== Eppk1 (Epiplakin) in Mus musculus ==

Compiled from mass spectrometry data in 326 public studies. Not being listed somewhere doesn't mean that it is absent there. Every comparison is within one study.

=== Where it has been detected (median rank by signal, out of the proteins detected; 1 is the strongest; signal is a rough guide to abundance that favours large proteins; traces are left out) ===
colon tuft cells | no. 13 of 830 (1 study)
forepaw | no. 56 of 3500 (1 study)
colon epithelium (Mus musculus with Citrobacter rodentium) | no. 80 of 6300 (1 study)
back skin | no. 71 of 3600 (1 study)
forearm bone | no. 100 of 6400 (1 study)
cortical thymic epithelial cells | no. 70 of 2900 (1 study)
femur | no. 110 of 6200 (1 study)
pelvis | no. 110 of 6100 (1 study)
calvaria | no. 120 of 4600 (1 study)
colon secretory progenitor cells | no. 63 of 1100 (1 study)
intestinal organoids | no. 130 of 4600 (3 studies, 69 to 710)
colon epithelial cells | no. 150 of 4700 (5 studies, 75 to 580)
colon enterocytes | no. 91 of 1500 (1 study)
saliva | no. 140 of 2700 (1 study)
submandibular gland | no. 170 of 3900 (1 study)
distal colon | no. 220 of 6000 (1 study)
colon crypt stem cells | no. 120 of 1600 (1 study)
colon absorptive progenitor cells | no. 130 of 1600 (1 study)
colon (Mus musculus with Citrobacter rodentium) | no. 270 of 4700 (1 study)
proximal colon | no. 320 of 5900 (1 study)
small intestine epithelium | no. 280 of 4200 (2 studies, 240 to 320)
alveolar type 2 cells | no. 290 of 3700 (1 study)
intestinal crypts | no. 300 of 3800 (2 studies, 220 to 380)
jejunum | no. 340 of 4500 (4 studies, 180 to 550)
intestinal epithelial cells | no. 440 of 7300 (1 study)
skin | no. 290 of 2600 (4 studies, 24 to 780)
sublingual gland | no. 360 of 3900 (1 study)
lacrimal gland | no. 230 of 1500 (1 study)
gastric epithelial cells | no. 390 of 4400 (1 study)
quadriceps muscle | no. 400 of 4000 (1 study)
primary hepatocytes | no. 460 of 4900 (2 studies, 350 to 580)
kidney glomerulus | no. 620 of 8800 (1 study)
small intestine | no. 500 of 5200 (3 studies, 270 to 700)
ileum | no. 280 of 1600 (3 studies, 180 to 310)
intestine | no. 560 of 6000 (4 studies, 110 to 1000)
NIH-3T3 cells | no. 550 of 5700 (3 studies, 480 to 3900)
intestinal crypt (Paneth cell-enriched) | no. 240 of 1000 (1 study)
mIMCD-3 cells | no. 560 of 5100 (2 studies, 500 to 610)
fetal liver HSPCs | no. 480 of 3800 (1 study)
cecum | no. 520 of 4200 (1 study)
tear fluid | no. 290 of 1300 (2 studies, 200 to 380)
cardiomyocytes | no. 610 of 5500 (1 study)
colon | no. 500 of 3200 (11 studies, middle half 400 to 710)
heart infarct border zone | no. 490 of 2900 (1 study)
intestinal villus | no. 290 of 1000 (1 study)
cornea (Mus musculus with Homo sapiens) | no. 260 of 830 (1 study)
colonic mucus | no. 360 of 1500 (1 study)
LM3 cells | no. 720 of 5800 (1 study)
iKras PDAC cells | no. 690 of 5100 (1 study)
large intestine | no. 820 of 7300 (1 study)
pancreatic cancer cells | no. 820 of 7100 (1 study)
tendon | no. 480 of 2300 (1 study)
ileum (Mus musculus with Schistosoma mansoni) | no. 330 of 1100 (1 study)
type II pneumocytes | no. 410 of 1600 (1 study)
Paneth cells | no. 700 of 4600 (1 study)
cornea | no. 330 of 1000 (2 studies, 260 to 400)
Paneth cells (Mus musculus with Salmonella enterica) | no. 710 of 4600 (1 study)
hepatocytes | no. 800 of 5300 (4 studies, 53 to 1900)
kidney medullary cells | no. 720 of 4200 (1 study)
AML12 cells | no. 720 of 4100 (3 studies, 180 to 2300)
nucleus pulposus | no. 760 of 4300 (1 study)
liver | no. 880 of 4800 (85 studies, middle half 550 to 1200)
E0771 cells | no. 990 of 6000 (1 study)
MH22a cells | no. 1000 of 6300 (1 study)
pancreatic epithelial cells | no. 980 of 5400 (1 study)
trachea | no. 490 of 1300 (1 study)
stomach | no. 1200 of 7700 (3 studies, 720 to 1500)
C2C12 myotubes | no. 1000 of 5300 (2 studies, 560 to 1500)
Renca cells | no. 440 of 920 (1 study)
thymus | no. 1300 of 7900 (2 studies, 1000 to 1600)
intestinal smooth muscle | no. 460 of 960 (1 study)
alveolar macrophages | no. 1000 of 4000 (1 study)
granulosa cells | no. 920 of 3200 (1 study)
lung | no. 1300 of 5800 (17 studies, middle half 820 to 1700)
mammary tumor cells | no. 910 of 2800 (2 studies, 410 to 1400)
cortical GFP-negative cells | no. 1100 of 3900 (2 studies, 860 to 1400)
ML-1 cells | no. 1500 of 7000 (1 study)
CLU177 cells | no. 1200 of 4100 (1 study)
ear dermis | no. 800 of 2000 (1 study)
EpH4 cells | no. 780 of 1800 (1 study)
visceral adipose tissue | no. 1500 of 6300 (2 studies, 620 to 2400)
skeletal muscle | no. 1400 of 5600 (4 studies, 720 to 2500)
cortical cultures (Mus musculus with Human alphaherpesvirus 1) | no. 1300 of 4100 (1 study)
pluripotent stem cells | no. 1700 of 7000 (1 study)
reprogrammed hepatocytes | no. 1300 of 3800 (1 study)
pancreas | no. 1800 of 7400 (2 studies, 1700 to 1800)
lung tumor-derived cells | no. 900 of 1800 (1 study)
podocytes | no. 1800 of 7400 (1 study)
C2C12 cells | no. 1700 of 6100 (2 studies, 940 to 2500)
back skin dermis | no. 980 of 1900 (1 study)
embryonic fibroblasts | no. 1800 of 6500 (13 studies, middle half 1100 to 3100)
epididymal white adipose tissue | no. 1700 of 4800 (3 studies, 1000 to 2500)
heart | no. 1800 of 5700 (6 studies, 380 to 2800)
cecal submucosal edema | no. 1100 of 2100 (1 study)
brain | no. 2100 of 6400 (10 studies, middle half 1600 to 3700)
frontal cortex | no. 1700 of 4200 (1 study)
muscle | no. 1600 of 3500 (1 study)
gonadal white adipocytes | no. 2400 of 7600 (1 study)
lung adenocarcinoma cells | no. 2100 of 5500 (1 study)
spinal cord | no. 2400 of 6900 (1 study)
forebrain | no. 2500 of 7600 (1 study)
Th2 cells | no. 2400 of 7100 (1 study)
small cell lung cancer cells | no. 2200 of 5700 (1 study)
lung tumor | no. 2100 of 5000 (2 studies, 1800 to 2400)
kidney | no. 2500 of 6600 (8 studies, middle half 2000 to 3100)
subcutaneous adipose tissue | no. 2400 of 6200 (2 studies, 1800 to 3000)
NSC-34 cells | no. 2400 of 6300 (1 study)
ovary | no. 2400 of 5900 (1 study)
brown adipose tissue | no. 2300 of 5600 (6 studies, 650 to 3800)
pancreatic islets | no. 2400 of 5900 (3 studies, 760 to 3600)
gonadal adipose tissue | no. 2500 of 6400 (1 study)
aortic root | no. 1600 of 2400 (1 study)
embryonic stem cells | no. 2300 of 5100 (20 studies, middle half 1600 to 3200)
Hepa 1-6 cells | no. 2900 of 7800 (1 study)
sperm | no. 2300 of 4600 (2 studies, 1400 to 3200)
cortical cultures | no. 2200 of 4200 (1 study)
gastruloids | no. 2500 of 5500 (1 study)
cytotoxic T cells | no. 2800 of 6700 (4 studies, 760 to 3700)
microglia | no. 2700 of 6000 (4 studies, 600 to 5900)
thoracic aorta | no. 3100 of 7900 (1 study)
cortex | no. 2300 of 4200 (1 study)
CGR8 cells | no. 2800 of 6000 (1 study)
naive CD4+ T cells | no. 2000 of 3100 (1 study)
brain endothelial cells | no. 3100 of 7200 (1 study)
subcutaneous white adipose tissue | no. 2900 of 5900 (2 studies, 2300 to 3600)
aorta | no. 2600 of 4800 (1 study)
neural stem cells | no. 2100 of 3100 (1 study)
fibroblasts | no. 3400 of 7900 (1 study)
tenocytes | no. 3000 of 6200 (1 study)
bloodstream-form parasites (Trypanosoma brucei brucei with Mus musculus) | no. 3000 of 5300 (1 study)
primary myoblasts | no. 2700 of 4100 (1 study)
adipose tissue | no. 3500 of 6500 (1 study)
hepatoma cells | no. 4200 of 8600 (1 study)
N9 microglia | no. 3700 of 6300 (1 study)
glomeruli | no. 4600 of 9700 (1 study)
kidney tubules | no. 3700 of 6100 (2 studies, 3500 to 3900)
astrocytes | no. 3800 of 6200 (1 study)
pancreatic cancer organoids | no. 3500 of 5100 (1 study)
cortical astrocytes | no. 4100 of 6500 (1 study)
diaphragm | no. 4100 of 6100 (1 study)
testis | no. 5300 of 9600 (2 studies, 4800 to 5800)
CD4+ T cells | no. 4700 of 7500 (2 studies, 4400 to 5100)

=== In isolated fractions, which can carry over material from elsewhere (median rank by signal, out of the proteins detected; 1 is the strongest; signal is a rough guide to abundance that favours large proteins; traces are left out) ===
intestinal organoids, mitochondria | no. 120 of 2700 (1 study)
epiblast stem cells, chromatin | no. 170 of 4000 (1 study)
liver, nuclear extract | no. 340 of 6500 (1 study)
mesothelial cells, membranes | no. 470 of 6000 (1 study)
cortical cultures, culture medium (Mus musculus with Human alphaherpesvirus 1) | no. 370 of 2600 (1 study)
primary hepatocytes, culture medium | no. 410 of 2900 (1 study)
9091 pancreatic cancer cells, culture medium | no. 460 of 2700 (1 study)
pancreas, soluble fraction | no. 550 of 4000 (1 study)
C2C12 cells, nucleus | no. 780 of 5800 (1 study)
embryonic stem cells, nucleus | no. 760 of 4200 (1 study)
liver, membranes | no. 730 of 3500 (1 study)
primary hepatocytes, insoluble fraction | no. 580 of 2200 (1 study)
lung, nuclear extract | no. 1100 of 7400 (1 study)
lung, extracellular vesicles | no. 820 of 3600 (1 study)
liver, cytoplasm | no. 1100 of 6600 (1 study)
C2C12 cells, cytoplasm | no. 1200 of 6900 (1 study)
brain endothelial cells, extracellular vesicles | no. 1100 of 4900 (1 study)
small intestinal epithelial cells, membranes | no. 1300 of 6400 (1 study)
bone marrow, cytoplasm | no. 1600 of 8000 (1 study)
bone marrow, membranes | no. 1900 of 8900 (1 study)
gonadal white adipocytes, culture medium | no. 1700 of 6900 (1 study)
striatum, synaptosomes | no. 1800 of 7800 (1 study)
pluripotent stem cells, chromatin | no. 1600 of 5600 (1 study)
embryonic stem cells, chromatin | no. 2300 of 7900 (1 study)

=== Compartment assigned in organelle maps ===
plasma membrane | liver

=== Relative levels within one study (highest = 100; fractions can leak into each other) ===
liver 100, kidney 14, brain 13
liver 100, kidney 17, brain 16
skeletal muscle 100, large intestine 91, small intestine 81, stomach 74, down to bone marrow 8

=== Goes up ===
splenic CD23+ B cells from mice, purified and stimulated in vitro; TLR9 ligand added vs none, in wild-type B cells stimulated with anti-IgM and anti-CD40: 1.4x (n=4)
splenic CD23+ B cells from mice, purified and stimulated in vitro; TLR9 ligand added vs none, in Rock1 knockout B cells stimulated with anti-IgM and anti-CD40: 1.3x (n=4)
interscapular brown adipose tissue of mice; high-fat diet vs normal chow diet: 1.9x (n=4)
decellularized extracellular matrix of colon from mice; DSS colitis day 80 vs healthy: 2.6x (n=5)
immortalized mouse embryonic fibroblasts; Clpp knockout vs control, both with non-targeting siRNA: 2x (n=3)
immortalized mouse embryonic fibroblasts; Clpp knockout plus Lonp1 knockdown vs control: 1.9x (n=3)
mouse embryonic stem cells (E14TG2a) differentiated towards epiblast-like cells; 72 h of epiblast-like cell induction vs untreated: 6.5x (n=4)
mouse E14Tg2a embryonic stem cells; serum/LIF steady state vs 2iL ground state: 15x (n=3)
mouse E14Tg2a embryonic stem cells; epiblast-like stem cells (72 h) vs 2iL ground state: 3x (n=3)
mouse E14Tg2a embryonic stem cells; 2iL to serum/LIF for 1 day vs 2iL: 5.3x (n=3)
mouse E14Tg2a embryonic stem cells; 2iL to serum/LIF for 3 days vs 2iL: 2.7x (n=3)
mouse E14Tg2a embryonic stem cells; 2iL to serum/LIF for 7 days vs 2iL: 8.5x (n=3)
hearts of adult C57BL/6J mice; Alpk3 W1538X mutant (control AAV9) vs wild type: 3.1x (n=5)
NP-40 soluble fraction of left ventricles of 14-17 week old mice; Rbm20 P635L knock-in vs wild type: 2.3x (n=6)
NP-40 soluble fraction of left ventricles of 14-17 week old mice; Rbm20 R636Q knock-in vs wild type: 2.2x (n=6)
inguinal white adipose tissue of adult male C57BL/6J mice; high-fat diet-induced obesity vs chow-fed control: 3.1x (n=5)
culture medium of mini-gut organoids grown from mouse Lgr5+ intestinal stem cells; differentiated enterocyte-like state (Wnt inhibition with IWP-2) vs crypt-like state (Wnt stimulation with CHIR99021): 1.6x (n=2)
kidney of adult male C57BL/6 mice; sepsis-associated acute kidney injury vs sepsis without kidney injury, both 24 h after LPS: 1.6x (n=6)
kidney of male mice; ischemia-reperfusion injury vs sham, both on control diet: 2x (n=3)
kidney of male mice; ischemia-reperfusion injury vs sham, both on methionine-deprived diet: 1.6x (n=3)
extracted fraction of kidneys from mice; Pkd1nl/nl vs wild type: 53x (n=4)
mitochondria isolated from liver of adult C3H/HeJ mice; DEN-induced tumor vs saline-treated liver: 5.6x (n=8)
mitochondria isolated from liver of adult C3H/HeJ mice; DEN-induced tumor vs nontumor tissue of DEN-treated mice: 2.7x (n=9)
liver of C57BL/6N-background mice; Apc/Smad4 intestinal cancer cachexia vs wild-type littermates, females: 2.1x (n=2)
liver of C57BL/6N-background mice; Apc/Smad4 intestinal cancer cachexia vs wild-type littermates, males: 1.8x (n=2)
liver of BALB/c nude mice; SEKI melanoma xenograft cachexia vs tumour-free controls, females: 1.8x (n=2)
liver of BALB/c nude mice; SEKI melanoma xenograft cachexia vs tumour-free controls, males: 1.5x (n=2)
liver of mice fed a choline-deficient, L-amino acid-defined, high-fat diet; CGI-58 ASO vs control ASO, both on CDAHFD: 1.6x (n=6)
liver of mice; HPRT1 DsiRNA lipid nanoparticles vs no lipid nanoparticles, LDLR knockout: 3.7x (n=3)
livers of adult female mice after 24 h fasting; hepatocyte Tsc1 knockout with RagA GTP vs wild type: 2.5x (n=4)
liver of mice; liver-specific Lonp1 knockout vs wild type: 1.7x (n=3)
cytoplasmic fraction of livers from 3-month-old C57BL/6 mice; hepatocyte-specific Atg7 knockout vs control: 3.3x
cytoplasmic fraction of livers from 3-month-old C57BL/6 mice; hepatocyte Atg7 knockout with p62 S351A vs control: 3x
cytoplasmic fraction of livers from 3-month-old C57BL/6 mice; hepatocyte Atg7 knockout with p62 T352A vs control: 2.9x
liver of adult male CD2F1 mice; C26 tumour-bearing cachexia vs PBS control, both vehicle-treated: 2.4x (n=4)
liver of mice; partial hepatectomy vs control: 1.6x (n=7)
pancreas of mice; cerulein-induced acute pancreatitis vs sham: 2.4x (n=6)
paw skin (dermis and epidermis) of C57BL/6J mice; 14-week-old vs 4-week-old females: 1.5x (n=4)
primary hepatocytes isolated from liver of adult male C57BL/6NTac mice and 2D-cultured vs liver of adult male C57BL/6NTac mice; 24 h 2D culture of primary hepatocytes vs whole liver: 10x (n=8)
primary myoblasts isolated from mouse gastrocnemius muscle and expanded in culture; ERK inhibitor (24 h) vs DMSO: 5.2x (n=3)
subcutaneous white adipose tissue of adult male C57BL/6 mice; high-fat diet in low responders vs control diet: 2.5x (n=5)

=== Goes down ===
isolated colonic epithelial cells of mice; Citrobacter rodentium infection (14 days) vs uninfected, in epithelial Dhps-deleted mice: 1.6x (n=3)
EpCAM+ colonic epithelial cells sorted from distal colon of C57BL/6 mice; wild-type C. rodentium-attached cells (6 dpi) vs uninfected: 2.8x (n=3)
EpCAM+ colonic epithelial cells sorted from distal colon of C57BL/6 mice; CRM12 C. rodentium-attached cells (6 dpi) vs uninfected: 2.2x (n=3)
mouse embryonic fibroblasts and early iPSC colonies during reprogramming with Yamanaka factors; CYLD-deficient vs wild-type, day 3 of reprogramming: 2.4x (n=3)
mouse embryonic fibroblasts and early iPSC colonies during reprogramming with Yamanaka factors; CYLD-deficient vs wild-type, day 4 of reprogramming: 3.2x (n=3)
mouse embryonic fibroblasts and early iPSC colonies during reprogramming with Yamanaka factors; day 3 vs day 0 of reprogramming, CYLD-deficient: 3x (n=3)
46C mouse embryonic stem cells; 2i + LIF medium vs serum + LIF medium: 2.2x (n=2)
mouse E14 embryonic stem cells; mTOR inhibitor (48 h) vs untreated: 2.6x (n=3)
epididymal visceral white adipose tissue of mice; 8 weeks high-fat diet vs 8 weeks regular chow: 2.5x (n=5)
epididymal visceral white adipose tissue of mice; 4 weeks high-fat diet then 4 weeks chow vs 8 weeks regular chow: 2.3x (n=5)
mouse embryonic stem cell-derived gastruloids; 120 h vs 0 h: quantified only in 0 h (n=3)
medium conditioned for 24 h by gonadal white adipose tissue adipocytes from high-fat-diet-fed mice; medium from Atg7 knockout adipocytes vs medium from wild type adipocytes, both on high-fat diet: 3.1x (n=4)
intestinal epithelial cells isolated from the colon of mice; wild-type Citrobacter rodentium infection vs uninfected: 2.1x (n=2)
liver of adult male C57BL/6J mice; high-fat diet vs normal chow diet: 1.9x (n=2)
liver of adult Nr3c1 fl/fl mice; hepatocyte GR knockout vs GFP control, fed at zeitgeber time 18: 1.6x (n=6)
liver of mice; long-acting glucagon analogue vs vehicle, chow diet: 1.6x (n=4)
liver of mice; long-acting glucagon analogue vs vehicle, wild type on high-fat diet: 2x (n=4)
mouse MH22a hepatoma cells; tirapazamine-resistant subline (kept in 5 µM tirapazamine) vs parental line: 1.6x (n=3)
back skin of adult mice; imiquimod with vehicle gel vs vehicle gel only: 1.8x (n=6)
tears of adult female mice; corneal abrasion (18 h) vs basal, in Pax6+/+ mice: 2x (n=5)
tears of adult male mice; corneal abrasion (18 h) vs basal, in Pax6+/+ mice: 1.6x (n=5)

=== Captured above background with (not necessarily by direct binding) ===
anti-BMAL1, anti-CLOCK and control IgG chromatin pull-downs from crosslinked nuclear extracts of lung of adult C57BL/6N mice; BMAL1 pull-down vs control IgG: quantified only in Lung BMAL1 (n=4)
anti-BMAL1, anti-CLOCK and control IgG chromatin pull-downs from crosslinked nuclear extracts of lung of adult C57BL/6N mice; CLOCK pull-down vs control IgG: quantified only in Lung CLOCK (n=4)
streptavidin pull-downs of APEX2-biotinylated proteins from the substantia nigra pars compacta of adult mice with Anxa1-Cre-targeted dopamine neurons; Anxa1-Cre APEX2 pull-down vs Cre-negative control, Lrrk2 G2019S vehicle: quantified only in G2019S vehicle (n=3)
anti-FLAG pull-downs from testis nuclear extracts of adult mice; Flag-EZH2 pull-down vs untagged control: quantified only in EZH2-Flag (n=2)

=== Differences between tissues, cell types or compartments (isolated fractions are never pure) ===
extracellular vesicles from mouse 4T1 breast cancer cells; MoVes vs large EVs: 1.7x lower (n=3)
Mus musculus synaptic membranes; cerebellum vs hippocampus, males: 1.7x lower (n=4)
Mus musculus; tuft cells vs secretory progenitors and deep crypt secretory cells: 4.8x higher (n=3)
laser-capture microdissected regions of mouse small intestine; crypt region (Paneth cell-enriched) vs smooth muscle: 2.1x higher (n=3)
Mus musculus nuclear extract; kidney vs liver, ZT4: 41x lower (n=3)
Mus musculus nuclear extract; kidney vs liver, ZT7: 81x lower (n=3)
Mus musculus nuclear extract; kidney vs liver, ZT10: 24x lower (n=3)
hepatocytes sorted by CD73 and E-cadherin from mouse liver; lobule layer 8 vs lobule layer 1: 3.9x higher (n=5)
Mus musculus; liver vs brain: 7.5x higher (n=2)
Mus musculus; liver vs brain: 6.1x higher (n=2)
Mus musculus; lung vs kidney: quantified only in lung (n=3)
Mus musculus nuclear extract; lung vs liver, ZT7: 6.3x lower (n=3)
Mus musculus nuclear extract; lung vs liver, ZT10: 2x lower (n=3)

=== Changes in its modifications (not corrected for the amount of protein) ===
S1537 phosphorylation (Q8R0W0): mouse 3T3-L1 adipocytes differentiated in culture; antimycin A vs untreated, both insulin-stimulated: 1.7x higher (n=4)
S1537 phosphorylation (Q8R0W0): ULK1/ULK2 double knockout mouse embryonic fibroblasts; HBSS starvation (1 h) vs fed DMEM, in ULK1-re-expressing cells: 3.4x higher (n=5)
S1537 phosphorylation (Q8R0W0): liver of mice; long-acting glucagon analogue vs vehicle, chow diet: 1.9x lower (n=4)
S1537 phosphorylation (Q8R0W0): liver of mice; long-acting glucagon analogue vs vehicle, wild type on high-fat diet: 3x lower (n=4)
S1537 phosphorylation (Q8R0W0): mouse NMuMG mammary epithelial cells stably expressing the indicated construct; Fgfr2 lacking exon 18 overexpression vs GFP: 2x lower (n=4)
S1537 phosphorylation (Q8R0W0): mouse NMuMG mammary epithelial cells stably expressing the indicated construct; Fgfr2 lacking exon 18 vs full-length Fgfr2: 1.9x lower (n=4)
S2606 phosphorylation (Q8R0W0): mouse 3T3-L1 adipocytes differentiated in culture; dexamethasone vs untreated, both insulin-stimulated: 1.8x lower (n=4)
S2606 phosphorylation (Q8R0W0): mouse 3T3-L1 adipocytes differentiated in culture; dexamethasone vs untreated, both unstimulated: 1.7x lower (n=4)
S2606 phosphorylation (Q8R0W0): mouse 3T3-L1 adipocytes differentiated in culture; TNF vs untreated, both unstimulated: 2x lower (n=4)
S2705 phosphorylation (Q8R0W0): mouse 3T3-L1 adipocytes differentiated in culture; antimycin A vs untreated, both insulin-stimulated: 2.9x higher (n=4)
S2705 phosphorylation (Q8R0W0): mouse 3T3-L1 adipocytes differentiated in culture; antimycin A vs untreated, both unstimulated: 2.3x higher (n=4)
S2705 phosphorylation (Q8R0W0): liver of mice; long-acting glucagon analogue vs vehicle, chow diet: 2.1x lower (n=4)
S2705 phosphorylation (Q8R0W0): mouse mammary tumour cells with a conditional p38a (Mapk14) allele, SILAC-labelled cultures, phosphopeptide-enriched; p38a deletion (4-hydroxytamoxifen) vs ethanol vehicle: 1.6x lower (n=7)
S2705 phosphorylation (Q8R0W0): mouse NMuMG mammary epithelial cells stably expressing the indicated construct; Fgfr2 lacking exon 18 vs full-length Fgfr2: 1.6x lower (n=4)